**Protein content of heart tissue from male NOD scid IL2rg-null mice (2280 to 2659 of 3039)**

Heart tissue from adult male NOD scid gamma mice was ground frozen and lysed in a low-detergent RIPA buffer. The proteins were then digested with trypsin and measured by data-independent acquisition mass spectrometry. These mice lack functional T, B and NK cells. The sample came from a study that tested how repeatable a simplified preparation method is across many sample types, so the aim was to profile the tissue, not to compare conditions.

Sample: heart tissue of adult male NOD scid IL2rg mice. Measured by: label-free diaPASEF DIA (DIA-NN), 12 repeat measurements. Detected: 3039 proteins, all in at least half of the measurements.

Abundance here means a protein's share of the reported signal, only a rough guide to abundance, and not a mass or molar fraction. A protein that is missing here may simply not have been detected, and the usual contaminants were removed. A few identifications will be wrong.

| gene name | amount (ppm) | seen in |
| --- | --- | --- |
| Epb41l2 | 27 | 12/12 |
| Pgm2 | 27 | 12/12 |
| Sqstm1 | 27 | 12/12 |
| Esyt1 | 27 | 12/12 |
| Luc7l2 | 27 | 12/12 |
| Mrpl45 | 27 | 12/12 |
| Cspg4 | 27 | 12/12 |
| Phyhd1 | 27 | 12/12 |
| Slc25a46 | 27 | 12/12 |
| Acbd3 | 27 | 12/12 |
| Atp6v1c1 | 27 | 12/12 |
| Tpd52 | 27 | 12/12 |
| Elavl1 | 27 | 12/12 |
| Fkbp2 | 27 | 12/12 |
| Aga | 27 | 12/12 |
| Fadd | 27 | 12/12 |
| Scn5a | 27 | 12/12 |
| Nrp1 | 27 | 12/12 |
| Thop1 | 27 | 12/12 |
| Slc35f6 | 27 | 12/12 |
| Tbc1d4 | 27 | 12/12 |
| Lsm3 | 27 | 12/12 |
| Vldlr | 27 | 12/12 |
| Q9CRC3 | 27 | 12/12 |
| Atp6v0a1 | 27 | 12/12 |
| Dsc2 | 27 | 12/12 |
| Ppp3r1 | 27 | 12/12 |
| Cbx1 | 26 | 12/12 |
| Nudt13 | 26 | 12/12 |
| G6pdx | 26 | 12/12 |
| Pex11b | 26 | 12/12 |
| Hgs | 26 | 12/12 |
| Bag1 | 26 | 12/12 |
| Rasip1 | 26 | 12/12 |
| Commd3 | 26 | 12/12 |
| Thrap3 | 26 | 12/12 |
| Trdn | 26 | 12/12 |
| Pi4ka | 26 | 12/12 |
| FAM120A | 26 | 12/12 |
| Selenot | 26 | 12/12 |
| Myof | 26 | 12/12 |
| Gcat | 26 | 12/12 |
| Uros | 26 | 12/12 |
| Eps15 | 26 | 12/12 |
| Itga5 | 26 | 12/12 |
| Hnrnpa0 | 26 | 12/12 |
| Guf1 | 26 | 12/12 |
| Tmed5 | 26 | 12/12 |
| S100a11 | 26 | 12/12 |
| Mtus2 | 26 | 12/12 |
| Stxbp1 | 26 | 12/12 |
| Naa25 | 26 | 12/12 |
| Sf1 | 26 | 12/12 |
| Hspa1l | 26 | 7/12 |
| Phospho1 | 26 | 12/12 |
| Nherf2 | 26 | 12/12 |
| Nhlrc2 | 26 | 12/12 |
| Ctsa | 26 | 12/12 |
| Tefm | 26 | 12/12 |
| Psmg1 | 26 | 12/12 |
| Vps36 | 26 | 12/12 |
| Znrd2 | 26 | 12/12 |
| Dtx3l | 26 | 12/12 |
| Cpn1 | 26 | 12/12 |
| Art1 | 26 | 12/12 |
| Dnajb11 | 26 | 12/12 |
| Srpra | 26 | 12/12 |
| Iqgap1 | 26 | 12/12 |
| Ucp3 | 26 | 12/12 |
| Kank3 | 26 | 12/12 |
| Col14a1 | 26 | 12/12 |
| Ppic | 26 | 12/12 |
| Arl2 | 26 | 12/12 |
| Phgdh | 25 | 12/12 |
| Yap1 | 25 | 12/12 |
| Mrpl1 | 25 | 12/12 |
| Cd99l2 | 25 | 12/12 |
| Mrpl16 | 25 | 12/12 |
| Lamtor5 | 25 | 12/12 |
| Inppl1 | 25 | 12/12 |
| Rap1gds1 | 25 | 12/12 |
| Psme3 | 25 | 12/12 |
| Bag2 | 25 | 12/12 |
| Chmp1a | 25 | 12/12 |
| Hnrnpul2 | 25 | 12/12 |
| Stat1 | 25 | 12/12 |
| Ube2z | 25 | 12/12 |
| Stxbp3 | 25 | 12/12 |
| Dmpk | 25 | 12/12 |
| Ppp6r3 | 25 | 12/12 |
| Jam2 | 25 | 11/12 |
| S100a4 | 25 | 12/12 |
| Gdpd1 | 25 | 12/12 |
| Samhd1 | 25 | 12/12 |
| Napg | 25 | 12/12 |
| Parl | 25 | 12/12 |
| Spart | 25 | 12/12 |
| Enpp4 | 25 | 12/12 |
| Sik3 | 25 | 12/12 |
| Snu13 | 25 | 12/12 |
| Gipc1 | 24 | 10/12 |
| Tacc1 | 24 | 12/12 |
| Sod3 | 24 | 12/12 |
| Hdac2 | 24 | 12/12 |
| Myg1 | 24 | 12/12 |
| Arl1 | 24 | 12/12 |
| Slc12a4 | 24 | 12/12 |
| Ppp1r11 | 24 | 12/12 |
| Ddah1 | 24 | 12/12 |
| Golga4 | 24 | 12/12 |
| Abcf2 | 24 | 12/12 |
| Hnmt | 24 | 12/12 |
| Tkfc | 24 | 12/12 |
| Kpna1 | 24 | 12/12 |
| Trak1 | 24 | 12/12 |
| Prrc1 | 24 | 12/12 |
| Ehhadh | 24 | 12/12 |
| Setd7 | 24 | 12/12 |
| Stt3b | 24 | 12/12 |
| Dcaf8 | 24 | 12/12 |
| Agfg1 | 24 | 12/12 |
| Pgm3 | 24 | 12/12 |
| Nek7 | 24 | 12/12 |
| Ago2 | 24 | 12/12 |
| Lsm5 | 24 | 12/12 |
| Copz2 | 24 | 12/12 |
| Hmga1 | 24 | 11/12 |
| Wnk1 | 24 | 12/12 |
| M6pr | 24 | 12/12 |
| Tmod3 | 24 | 12/12 |
| Wdr37 | 24 | 12/12 |
| Slc4a3 | 24 | 12/12 |
| Emc7 | 24 | 12/12 |
| Thy1 | 24 | 12/12 |
| Mrpl13 | 24 | 12/12 |
| Gnb3 | 24 | 12/12 |
| Ptcd2 | 24 | 12/12 |
| Emc3 | 24 | 12/12 |
| Adi1 | 24 | 12/12 |
| Tmem223 | 23 | 12/12 |
| Egfr | 23 | 12/12 |
| Lims2 | 23 | 12/12 |
| Ate1 | 23 | 12/12 |
| Bles03 | 23 | 12/12 |
| Dtymk | 23 | 12/12 |
| Iah1 | 23 | 12/12 |
| Guk1 | 23 | 12/12 |
| Tomm40l | 23 | 12/12 |
| Fbxo6 | 23 | 12/12 |
| Wdr77 | 23 | 12/12 |
| Daam1 | 23 | 12/12 |
| Snrpf | 23 | 12/12 |
| Adprs | 23 | 12/12 |
| Mbl1 | 23 | 12/12 |
| Gstm4 | 23 | 12/12 |
| Nt5c1a | 23 | 12/12 |
| Coro1a | 23 | 12/12 |
| Sfxn4 | 23 | 12/12 |
| Chmp5 | 23 | 12/12 |
| Arhgdib | 23 | 12/12 |
| Sbds | 23 | 12/12 |
| Lrp1 | 23 | 12/12 |
| Myo18a | 23 | 12/12 |
| Pars2 | 23 | 12/12 |
| Ebp | 23 | 12/12 |
| Wasf2 | 23 | 11/12 |
| Rnaset2a | 23 | 12/12 |
| Sar1a | 23 | 12/12 |
| Kpna2 | 23 | 12/12 |
| Rnf14 | 23 | 12/12 |
| Eef1akmt1 | 23 | 12/12 |
| Hnrnpul1 | 23 | 12/12 |
| Sra1 | 23 | 12/12 |
| Pycard | 23 | 12/12 |
| Epm2aip1 | 23 | 12/12 |
| Abcc9 | 23 | 12/12 |
| Ilf3 | 23 | 12/12 |
| Cd82 | 23 | 11/12 |
| Ass1 | 22 | 12/12 |
| Gatb | 22 | 12/12 |
| Scfd1 | 22 | 12/12 |
| Fam98b | 22 | 12/12 |
| Bgn | 22 | 12/12 |
| Uba2 | 22 | 12/12 |
| Tcp11l2 | 22 | 12/12 |
| Slc3a2 | 22 | 12/12 |
| Palm | 22 | 12/12 |
| Osgep | 22 | 12/12 |
| Afdn | 22 | 12/12 |
| Cryzl2 | 22 | 10/12 |
| Q9CWB7 | 22 | 12/12 |
| Bicd2 | 22 | 12/12 |
| Tcea1 | 22 | 12/12 |
| Prkcb | 22 | 12/12 |
| Ddrgk1 | 22 | 12/12 |
| Acot11 | 22 | 12/12 |
| Insr | 22 | 12/12 |
| Gpsm1 | 22 | 12/12 |
| Ttll12 | 22 | 12/12 |
| Mrpl38 | 22 | 12/12 |
| Nudt5 | 22 | 12/12 |
| Comtd1 | 22 | 12/12 |
| Zfand1 | 22 | 12/12 |
| Copg1 | 22 | 12/12 |
| Psmb8 | 22 | 12/12 |
| Mrpl32 | 22 | 12/12 |
| Rabgap1l | 22 | 12/12 |
| Pklr | 22 | 12/12 |
| Lgmn | 22 | 12/12 |
| Acss2 | 22 | 12/12 |
| Tbl2 | 22 | 12/12 |
| Arih1 | 21 | 12/12 |
| Arhgef7 | 21 | 12/12 |
| Ssb | 21 | 12/12 |
| Spcs2 | 21 | 12/12 |
| Uap1 | 21 | 12/12 |
| Trmu | 21 | 12/12 |
| Xpnpep3 | 21 | 12/12 |
| Atp8a1 | 21 | 12/12 |
| Clint1 | 21 | 12/12 |
| Cfp | 21 | 12/12 |
| Cdh5 | 21 | 12/12 |
| Grb14 | 21 | 12/12 |
| Xpo7 | 21 | 12/12 |
| Klhl40 | 21 | 12/12 |
| Hars2 | 21 | 12/12 |
| Cope | 21 | 12/12 |
| Ubfd1 | 21 | 12/12 |
| Epb41l3 | 21 | 11/12 |
| Brcc3 | 21 | 12/12 |
| Aarsd1 | 21 | 12/12 |
| Cacna1c | 21 | 12/12 |
| Isyna1 | 21 | 12/12 |
| Commd6 | 21 | 12/12 |
| Qsox1 | 21 | 12/12 |
| Copz1 | 21 | 12/12 |
| Tpmt | 21 | 12/12 |
| Mrpl48 | 21 | 12/12 |
| Rbm14 | 21 | 12/12 |
| Klc1 | 21 | 12/12 |
| Mecp2 | 21 | 12/12 |
| Enpep | 21 | 12/12 |
| Ppp1r12c | 21 | 12/12 |
| Cenpv | 21 | 12/12 |
| Pet117 | 21 | 12/12 |
| Cmc4 | 21 | 12/12 |
| Ncln | 21 | 12/12 |
| Hectd1 | 21 | 12/12 |
| Gstt2 | 21 | 12/12 |
| Msrb2 | 21 | 12/12 |
| Lifr | 21 | 12/12 |
| Gucy1b1 | 21 | 12/12 |
| Map1b | 20 | 12/12 |
| Snx12 | 20 | 12/12 |
| Eri3 | 20 | 12/12 |
| Sars2 | 20 | 12/12 |
| Mff | 20 | 12/12 |
| Rbm39 | 20 | 12/12 |
| Mrps11 | 20 | 12/12 |
| Hdgfl2 | 20 | 12/12 |
| Ttc7b | 20 | 12/12 |
| Enah | 20 | 12/12 |
| Fcgrt | 20 | 12/12 |
| Lsm6 | 20 | 12/12 |
| Rab31 | 20 | 12/12 |
| Itgb3 | 20 | 12/12 |
| Inpp1 | 20 | 12/12 |
| Pecr | 20 | 12/12 |
| Ilvbl | 20 | 12/12 |
| Ranbp3 | 20 | 12/12 |
| Git1 | 20 | 12/12 |
| Icam1 | 20 | 12/12 |
| Pfas | 20 | 12/12 |
| Npy | 20 | 12/12 |
| Psen1 | 20 | 11/12 |
| Rmnd1 | 20 | 12/12 |
| Pnkd | 20 | 12/12 |
| Phkb | 20 | 12/12 |
| Esyt2 | 20 | 12/12 |
| Hs1bp3 | 20 | 12/12 |
| Syn2 | 20 | 12/12 |
| Tcap | 20 | 12/12 |
| Hmgcs2 | 20 | 12/12 |
| Asah1 | 20 | 12/12 |
| Dctn3 | 20 | 12/12 |
| Pex3 | 20 | 12/12 |
| Naa10 | 20 | 12/12 |
| Ptrh2 | 20 | 12/12 |
| Vasp | 20 | 12/12 |
| Tomm34 | 20 | 12/12 |
| Scly | 20 | 12/12 |
| Arfgef2 | 20 | 12/12 |
| Use1 | 20 | 12/12 |
| Hip1 | 19 | 12/12 |
| Dnajc7 | 19 | 12/12 |
| Ganc | 19 | 12/12 |
| Dhx15 | 19 | 12/12 |
| Hspa12a | 19 | 12/12 |
| Mrpl3 | 19 | 12/12 |
| Nptn | 19 | 12/12 |
| Hbs1l | 19 | 12/12 |
| Plin2 | 19 | 12/12 |
| Pex16 | 19 | 12/12 |
| Slain2 | 19 | 12/12 |
| Cdc37l1 | 19 | 12/12 |
| Nmi | 19 | 12/12 |
| Alkbh3 | 19 | 12/12 |
| Miga2 | 19 | 12/12 |
| Pi16 | 19 | 12/12 |
| Cirbp | 19 | 12/12 |
| Flii | 19 | 12/12 |
| Ppat | 19 | 12/12 |
| Tjp1 | 19 | 12/12 |
| Ddo | 19 | 12/12 |
| Sgpl1 | 19 | 12/12 |
| Ufl1 | 19 | 12/12 |
| Marchf5 | 19 | 12/12 |
| Impa2 | 19 | 12/12 |
| Usp28 | 19 | 12/12 |
| Spryd7 | 19 | 12/12 |
| Fbxo22 | 19 | 12/12 |
| Crot | 19 | 12/12 |
| Ntmt1 | 19 | 12/12 |
| Trip12 | 19 | 12/12 |
| Pde1c | 19 | 12/12 |
| Usp4 | 19 | 12/12 |
| Nek9 | 19 | 12/12 |
| Chmp2a | 18 | 12/12 |
| Limd1 | 18 | 12/12 |
| Rabl6 | 18 | 12/12 |
| Myh10 | 18 | 12/12 |
| Homer1 | 18 | 12/12 |
| Ensa | 18 | 11/12 |
| Ndrg4 | 18 | 12/12 |
| Pgam5 | 18 | 12/12 |
| Gabarapl2 | 18 | 12/12 |
| Gtf2i | 18 | 12/12 |
| Ifi35 | 18 | 12/12 |
| Tmem106b | 18 | 12/12 |
| Usp10 | 18 | 12/12 |
| Ecm1 | 18 | 12/12 |
| Tmem30a | 18 | 12/12 |
| Psme4 | 18 | 12/12 |
| Clasp1 | 18 | 12/12 |
| Dpep1 | 18 | 12/12 |
| Hnrnpll | 18 | 12/12 |
| Ubl5 | 18 | 12/12 |
| Sbk2 | 18 | 12/12 |
| Setd3 | 18 | 12/12 |
| Tbc1d24 | 18 | 12/12 |
| Sdhaf2 | 18 | 11/12 |
| Trmt112 | 18 | 11/12 |
| Prpsap2 | 18 | 12/12 |
| Actr10 | 18 | 12/12 |
| Ptgfrn | 18 | 12/12 |
| Rars2 | 18 | 12/12 |
| Rap2c | 18 | 12/12 |
| Tbc1d15 | 18 | 12/12 |
| Mtus1 | 18 | 12/12 |
| Lcat | 17 | 12/12 |
| Ndufaf6 | 17 | 12/12 |
| Rcn3 | 17 | 12/12 |
| Mybbp1a | 17 | 12/12 |
| Plcg2 | 17 | 12/12 |
| Carm1 | 17 | 12/12 |
| Lrrc47 | 17 | 12/12 |
| Emc8 | 17 | 12/12 |
| Wdr5 | 17 | 12/12 |
| Atp6v1h | 17 | 12/12 |
| Nub1 | 17 | 12/12 |
| Rab8b | 17 | 12/12 |
| Cnpy4 | 17 | 12/12 |
| Tnpo3 | 17 | 12/12 |
| Cpe | 17 | 12/12 |
| Babam1 | 17 | 12/12 |
| Enoph1 | 17 | 12/12 |
| Ociad2 | 17 | 12/12 |
| Macf1 | 17 | 12/12 |
| G3bp2 | 17 | 12/12 |
| Nckap1 | 17 | 12/12 |